**Proteins of the caudate nucleus in wild-type domestic minipigs (1 to 231 of 5094)**

Caudate nucleus, part of the striatum and the brain region hit earliest in Huntington's disease, was taken from adult wild-type minipigs that are siblings of transgenic Huntington's disease animals. The brains were perfused with saline before dissection. Tissue was lysed in SDS, cleaned up and digested on filters, and measured by data-independent acquisition against a porcine brain spectral library.

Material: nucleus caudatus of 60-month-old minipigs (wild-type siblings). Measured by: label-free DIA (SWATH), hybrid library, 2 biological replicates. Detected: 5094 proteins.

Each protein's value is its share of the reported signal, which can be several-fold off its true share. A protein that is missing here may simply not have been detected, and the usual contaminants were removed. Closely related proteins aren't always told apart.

Tubulin beta chain (P02554): 3.2%; Tubulin alpha-1B chain (TUBA1B): 3.1%; Myelin proteolipid protein (PLP1): 3.1%; Glial fibrillary acidic protein (GFAP): 2.5%; Actin, cytoplasmic 1 (ACTB): 2.3%; Myelin basic protein (MBP): 1.9%; 2',3'-cyclic-nucleotide 3'-phosphodiesterase (CNP): 1.7%; Dihydropyrimidinase-related protein 2 (DPYSL2): 1.6%; Creatine kinase B-type (CKB): 1.4%; Glyceraldehyde-3-phosphate dehydrogenase (GAPDH): 1.4%; ATP synthase F(1) complex subunit alpha, mitochondrial (ATP5F1A): 1.1%; Spectrin alpha, non-erythrocytic 1 (SPTAN1): 1%; A0A4X1SUR0: 1%; ATP synthase subunit beta (ATP5F1B): 0.92%; Spectrin beta chain (SPTBN1): 0.89%; Pyruvate kinase (PKM): 0.75%; ADP/ATP translocase (SLC25A5): 0.74%; Clathrin heavy chain (CLTC): 0.73%; Heat shock protein family A (Hsp70) member 8 (HSPA8): 0.72%; Malate dehydrogenase, cytoplasmic (MDH1): 0.6%; Fructose-bisphosphate aldolase (ALDOC): 0.53%; Tubulin beta chain (TUBB6): 0.52%; Tyrosine 3-monooxygenase/tryptophan 5-monooxygenase activation protein beta (YWHAB): 0.51%; Syntaxin-binding protein 1 (STXBP1): 0.5%; Malate dehydrogenase, mitochondrial (MDH2): 0.49%; Calmodulin 3 (CALM3): 0.49%.
Neurofilament light polypeptide (NEFL): 0.48%; phosphopyruvate hydratase (ENO1): 0.47%; Neurofilament medium polypeptide (NEFM): 0.46%; Phosphatidylethanolamine-binding protein 1 (PEBP1): 0.45%; Vesicle-fusing ATPase (NSF): 0.44%; Vimentin (VIM): 0.44%; Triosephosphate isomerase (TPI1): 0.44%; L-lactate dehydrogenase B chain (LDHB): 0.41%; Aconitate hydratase, mitochondrial (ACO2): 0.41%; Cofilin-1 (CFL1): 0.4%; Guanine nucleotide-binding protein G(o) subunit alpha (GNAO1): 0.4%; Peptidyl-prolyl cis-trans isomerase A (PPIA): 0.4%; Histone H4 (P62802): 0.39%; Cytoplasmic dynein 1 heavy chain 1 (DYNC1H1): 0.38%; Heat shock protein 90 alpha family class B member 1 (HSP90AB1): 0.38%; Alpha-internexin (INA): 0.38%; Thy-1 membrane glycoprotein (THY1): 0.38%; Plectin (PLEC): 0.36%; G protein subunit beta 1 (GNB1): 0.36%; Phosphoglycerate kinase 1 (PGK1): 0.34%; Aspartate aminotransferase, mitochondrial (GOT2): 0.33%; Glucose-6-phosphate isomerase (GPI): 0.33%; Non-selective voltage-gated ion channel VDAC1 (VDAC1): 0.32%; Tubulin alpha chain (TUBA4A): 0.31%; phosphopyruvate hydratase (ENO2): 0.31%; hexokinase (HK1): 0.3%.
Tubulin, beta 2B class IIb (TUBB2B): 0.3%; Peroxiredoxin-2 (PRDX2): 0.3%; Creatine kinase U-type, mitochondrial (CKMT1A): 0.29%; Ubiquitin carboxyl-terminal hydrolase isozyme L1 (UCHL1): 0.29%; Histone H2B (H1-3): 0.29%; Brain abundant membrane attached signal protein 1 (BASP1): 0.28%; Rab GDP dissociation inhibitor (GDI1): 0.28%; Aspartate aminotransferase, cytoplasmic (GOT1): 0.28%; Tubulin beta chain (TUBB4B): 0.28%; Dihydropyrimidinase like 3 (DPYSL3): 0.27%; Heat shock protein HSP 90-alpha (HSP90AA1): 0.27%; Sodium/potassium-transporting ATPase subunit beta-1 (ATP1B1): 0.27%; Microtubule associated protein 1B (MAP1B): 0.26%; Microtubule-associated protein (MAP2): 0.26%; Sodium/potassium-transporting ATPase subunit alpha (ATP1A3): 0.26%; 60 kDa heat shock protein, mitochondrial (HSPD1): 0.26%; Sodium/potassium-transporting ATPase subunit alpha-2 (ATP1A2): 0.25%; Synapsin-1 (SYN1): 0.24%; Alpha-1,4 glucan phosphorylase (PYGB): 0.24%; Rab GDP dissociation inhibitor beta (GDI2): 0.24%; Guanine nucleotide-binding protein G(i) subunit alpha-2 (GNAI2): 0.24%; Contactin-1 (CNTN1): 0.24%; Histone H2A (H2AC25): 0.22%; calcium/calmodulin-dependent protein kinase (CAMK2D): 0.21%; Non-selective voltage-gated ion channel VDAC2 (VDAC2): 0.21%; V-type proton ATPase catalytic subunit A (ATP6V1A): 0.21%.
Tubulin alpha-1A chain (TUBA1A): 0.21%; calcium/calmodulin-dependent protein kinase (CAMK2A): 0.21%; Tubulin polymerization promoting protein (TPPP): 0.21%; A0A287A7V5: 0.21%; AP-2 complex subunit alpha (AP2A1): 0.2%; Phosphoglycerate mutase (PGAM1): 0.2%; Glutamine synthetase (GLUL): 0.19%; Heat shock 70 kDa protein 1B (HSPA1B): 0.19%; NAD-dependent protein deacetylase sirtuin-2 (SIRT2): 0.18%; Glutathione S-transferase (GSTP1): 0.18%; Neurochondrin (NCDN): 0.18%; AP complex subunit beta (AP2B1): 0.18%; Microtubule associated protein 1A (MAP1A): 0.17%; ADP/ATP translocase 3 (SLC25A6): 0.17%; Synapsin II (SYN2): 0.17%; Dynamin-1 (DNM1): 0.17%; Alpha-synuclein (SNCA): 0.17%; Tubulin beta chain (TUBB3): 0.17%; Endoplasmic reticulum chaperone BIP (HSPA5): 0.17%; Tubulin beta chain (TUBB): 0.16%; Parkinson disease protein 7 homolog (PARK7): 0.16%; Multifunctional fusion protein (SNAP25): 0.16%; Protein S100-A1 (S100A1): 0.16%; Fascin (FSCN1): 0.16%; Annexin (ANXA6): 0.16%; Synaptotagmin (SYT1): 0.16%.
Solute carrier family 25 member 3 (SLC25A3): 0.16%; Neurofascin (NFASC): 0.15%; Versican core protein (VCAN): 0.15%; Neuromodulin (GAP43): 0.15%; Amino acid transporter (SLC1A2): 0.15%; Vacuolar proton pump subunit B (ATP6V1B2): 0.14%; 4-aminobutyrate aminotransferase, mitochondrial (ABAT): 0.14%; Methanethiol oxidase (SELENBP1): 0.14%; Synaptophysin (SYP): 0.14%; Citrate synthase, mitochondrial (CS): 0.14%; Cytochrome b-c1 complex subunit 1, mitochondrial (UQCRC1): 0.14%; Septin (SEPTIN7): 0.14%; Aminopeptidase (NPEPPS): 0.14%; F-actin cross-linking protein (ACTN2): 0.14%; Tetraspanin (CD9): 0.14%; Dihydropyrimidinase-related protein 1 (CRMP1): 0.13%; Septin (SEPTIN11): 0.13%; Ubiquitin-ribosomal protein eS31 fusion protein (RPS27A): 0.13%; 14-3-3 domain-containing protein (A0A8W4FFP1): 0.13%; Dynamin-2 (DNM3): 0.13%; Syntaxin-1B (STX1B): 0.13%; Cytochrome c oxidase subunit 4 (COX4I1): 0.13%; Amino acid transporter (SLC1A3): 0.13%; Ras-related protein Rab-3A (RAB3A): 0.12%; ATP-dependent 6-phosphofructokinase (PFKM): 0.12%; calcium/calmodulin-dependent protein kinase (CAMK2B): 0.12%.
Secernin 1 (SCRN1): 0.12%; Dihydropteridine reductase (QDPR): 0.12%; Superoxide dismutase [Cu-Zn] (SOD1): 0.12%; ADP/ATP translocase (SLC25A4): 0.12%; Alpha-1,4 glucan phosphorylase (PYGM): 0.12%; NADH-ubiquinone oxidoreductase 75 kDa subunit, mitochondrial (NDUFS1): 0.12%; Myelin-associated glycoprotein (MAG): 0.12%; Histone H3 (H3C15): 0.12%; Isocitrate dehydrogenase [NADP], mitochondrial (IDH2): 0.12%; Thioredoxin-dependent peroxide reductase, mitochondrial (PRDX3): 0.12%; Brain-type fatty acid-binding protein (fabp7): 0.12%; Brevican core protein (BCAN): 0.12%; Tyrosine 3-monooxygenase/tryptophan 5-monooxygenase activation protein gamma (YWHAG): 0.12%; Neuronal membrane glycoprotein M6-a (GPM6A): 0.12%; Transketolase (tkt): 0.12%; Transitional endoplasmic reticulum ATPase (VCP): 0.12%; Ankyrin 2 (ANK2): 0.11%; Acetyltransferase component of pyruvate dehydrogenase complex (DLAT): 0.11%; Ras-related protein Rab-3 (RAB3D): 0.11%; Calcium-transporting ATPase (ATP2B1): 0.11%; AP-2 complex subunit mu (AP2M1): 0.11%; Neurofilament heavy polypeptide (NEFH): 0.11%; ADP ribosylation factor 1 (ARF1): 0.11%; Tenascin-R (TNR): 0.11%; ATP synthase peripheral stalk subunit OSCP, mitochondrial (ATP5PO): 0.11%; V-type proton ATPase subunit a (ATP6V0A1): 0.11%.
Serine/threonine-protein phosphatase (PPP3CA): 0.11%; Reticulon (RTN4): 0.11%; Ketimine reductase mu-crystallin (CRYM): 0.11%; Elongation factor Tu (TUFM): 0.11%; small monomeric GTPase (RAC3): 0.11%; Aldehyde dehydrogenase 1A1 (ALDH1A1): 0.1%; NAD(P) transhydrogenase, mitochondrial (NNT): 0.1%; Serine/threonine-protein phosphatase 2A 65 kDa regulatory subunit A alpha isoform (PPP2R1A): 0.1%; Dihydropyrimidinase-related protein 5 (DPYSL5): 0.1%; ATP synthase subunit gamma (ATP5F1C): 0.1%; Mitochondrial 2-oxoglutarate/malate carrier protein (SLC25A11): 0.1%; Annexin (ANXA5): 0.1%; Mitochondrial glutamate carrier 1 (SLC25A22): 0.1%; Ubiquitin-like modifier-activating enzyme 1 (UBA1): 0.098%; Neuron-specific calcium-binding protein hippocalcin (HPCA): 0.098%; Prohibitin (PHB1): 0.098%; Tyrosine 3-monooxygenase/tryptophan 5-monooxygenase activation protein epsilon (YWHAE): 0.097%; Albumin (ALB): 0.095%; Rho GDP-dissociation inhibitor 1 (ARHGDIA): 0.095%; Sarcoplasmic/endoplasmic reticulum calcium ATPase 2 (ATP2A2): 0.095%; Dynamin-like GTPase OPA1, mitochondrial (OPA1): 0.094%; SH3 domain containing GRB2 like 2, endophilin A1 (SH3GL2): 0.093%; Heat shock protein 105 kDa (HSPH1): 0.093%; Nucleoside diphosphate kinase B (NME2): 0.092%; Tyrosine 3-monooxygenase/tryptophan 5-monooxygenase activation protein eta (YWHAH): 0.092%; Clathrin coat assembly protein AP180 (SNAP91): 0.091%.
Actin alpha 2, smooth muscle (ACTA2): 0.09%; ATP synthase peripheral stalk subunit d (ATP5PD): 0.089%; Tyrosine 3-monooxygenase/tryptophan 5-monooxygenase activation protein theta (YWHAQ): 0.088%; Pyruvate dehydrogenase E1 component subunit beta (PDHB): 0.088%; Succinate dehydrogenase [ubiquinone] flavoprotein subunit, mitochondrial (SDHA): 0.087%; Microtubule associated protein 6 (MAP6): 0.086%; Heat shock 70 kDa protein 6 (HSPA6): 0.086%; Visinin-like protein 1 (VSNL1): 0.086%; Calcium-binding mitochondrial carrier protein Aralar1 (SLC25A12): 0.085%; 10 kDa heat shock protein, mitochondrial (HSPE1): 0.085%; Contactin associated protein 1 (CNTNAP1): 0.084%; Protein disulfide-isomerase (PDIA3): 0.083%; Succinate--CoA ligase [ADP-forming] subunit beta, mitochondrial (SUCLA2): 0.083%; D-3-phosphoglycerate dehydrogenase (PHGDH): 0.083%; Serine/threonine-protein phosphatase (PPP3CB): 0.083%; Synaptic vesicle membrane protein VAT-1 homolog-like (VAT1L): 0.081%; Protein 4.1 (EPB41L3): 0.081%; Fatty acid synthase (FASN): 0.081%; Cullin associated and neddylation dissociated 1 (CAND1): 0.081%; Macrophage migration inhibitory factor (MIF): 0.08%; Dihydrolipoyllysine-residue succinyltransferase component of 2-oxoglutarate dehydrogenase complex, mitochondrial (DLST): 0.079%; UDP-N-acetylglucosamine--peptide N-acetylglucosaminyltransferase 110 kDa subunit (OGT): 0.078%; Oligodendrocyte-myelin glycoprotein (OMG): 0.078%; Cytochrome b-c1 complex subunit 2, mitochondrial (UQCRC2): 0.077%; Endoplasmin (HSP90B1): 0.077%; Microtubule-associated protein (MAPT): 0.077%.
Stress-70 protein, mitochondrial (HSPA9): 0.077%; ATP synthase F(0) complex subunit f, mitochondrial (ATP5MF): 0.076%; Non-selective voltage-gated ion channel VDAC3 (VDAC3): 0.076%; Dynamin-2 (DNM2): 0.076%; Spectrin beta chain (SPTBN2): 0.076%; G protein subunit beta 2 (GNB2): 0.075%; Cytochrome c oxidase subunit 2 (MT-CO2): 0.075%; Superoxide dismutase (SOD2): 0.075%; V-type proton ATPase subunit (ATP6V0D1): 0.074%; Isocitrate dehydrogenase [NAD] subunit alpha, mitochondrial (IDH3A): 0.074%; Protein 4.1 (EPB41L1): 0.074%; A0A5K1VBH1: 0.073%; Dimethylarginine dimethylaminohydrolase 1 (DDAH1): 0.072%; Peroxiredoxin-6 (PRDX6): 0.072%; Synaptojanin-1 (SYNJ1): 0.071%; Ras-related protein Rab-1A (RAB1A): 0.071%; Galectin 1 (LGALS1): 0.07%; palmitoyl-CoA hydrolase (ACOT7): 0.068%; Prohibitin (PHB2): 0.068%; Hypoxanthine-guanine phosphoribosyltransferase (HPRT1): 0.068%; F-actin cross-linking protein (ACTN4): 0.067%; Myc box-dependent-interacting protein 1 (BIN1): 0.066%; Mitogen-activated protein kinase (MAPK1): 0.066%.

Myelin proteins PLP1, MBP and CNP rank among the top ten. The neurofilaments NEFL and NEFM and alpha-internexin also appear among the top fifty. This fits the myelinated fibre bundles that run through the striatum. GFAP and vimentin mark astrocytes.